# Metabolites in 2-day-stored human platelet concentrates (negative-mode LC-MS)

Healthy young men donated autologous platelet concentrates that were kept in standard storage for two days, then sampled from the bag just before being transfused back into them. Platelet concentrates are platelets suspended in the donor's own plasma with an anticoagulant, so the extract contains plasma metabolites as well as those of platelets. During storage platelets keep metabolising, and this gradual decline in quality is known as the storage lesion.

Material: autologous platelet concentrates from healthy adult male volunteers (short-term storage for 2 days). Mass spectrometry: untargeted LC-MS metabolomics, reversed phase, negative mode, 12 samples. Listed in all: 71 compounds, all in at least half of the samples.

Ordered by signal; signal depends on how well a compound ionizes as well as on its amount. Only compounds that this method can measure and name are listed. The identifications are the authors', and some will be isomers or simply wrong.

name,detected in
Lactic acid,12/12
Taurine,12/12
Palmitic acid,12/12
Phosphate,12/12
Ascorbic acid,12/12
Leucine or Isoleucine,12/12
"Fructose 1,6-bisphosphate",12/12
Phenylalanine,12/12
Dehydroascorbic acid,12/12
Stearic acid,12/12
Itaconic acid,12/12
Hypoxanthine,12/12
Quinolinic acid,12/12
Myristic acid,12/12
Uric acid,12/12
IMP,12/12
Pyruvic acid,12/12
Glutamic acid,12/12
Malic acid,12/12
Glucose 6-phosphate,12/12
Tyrosine,12/12
Glutamine,12/12
AMP,12/12
2-Hydroxyglutaric acid or Citramalic acid,12/12
Capric acid,12/12
Caprylic acid,12/12
Proline,12/12
Pelargonic acid,12/12
Histidine,12/12
2-Phosphoglyceric acid or 3-Phosphoglyceric acid,12/12
Succinic acid,12/12
Threonine,12/12
Phosphoethanolamine,12/12
Methionine,12/12
Pyrophosphate,12/12
Glyceraldehyde 3-phosphate or Dihydroxyacetone phosphate,12/12
5-Oxoproline,12/12
Serine,12/12
ADP,12/12
6-Phosphogluconic acid,11/12
EPA,12/12
UDP,12/12
Ribulose 5-phosphate,11/12
GMP,12/12
N-Succinyl-glutamate 5-semialdehyde,12/12
Nicotinic acid mononucleotide,8/12
Glycine,12/12
UMP,11/12
Aspartic acid,12/12
Indole-3-acetic acid,12/12
Hypotaurine,11/12
Indole,11/12
Xanthine,12/12
Ornithine,12/12
Asparagine,12/12
Oxaloacetic acid,12/12
GDP,12/12
N-Acetylneuraminic acid,11/12
Mannitol,12/12
Indolepyruvic acid,12/12
2-Oxoglutaric acid,12/12
Dodecanedioic acid,12/12
ATP,12/12
S-Adenosylhomocysteine,9/12
Cytidine,12/12
CMP,11/12
Cysteine,11/12
Tryptamine,11/12
Rhamnose,12/12
GTP,9/12
UTP,10/12

Lactate ranks high, as expected for stored platelets that rely heavily on glycolysis and release lactate into the bag. Taurine, ascorbate and free fatty acids such as palmitate and stearate can come partly from the plasma that makes up most of the concentrate, although platelets themselves are rich in taurine. Glycolytic and pentose phosphate intermediates such as fructose 1,6-bisphosphate, glucose 6-phosphate and 6-phosphogluconate are also detected.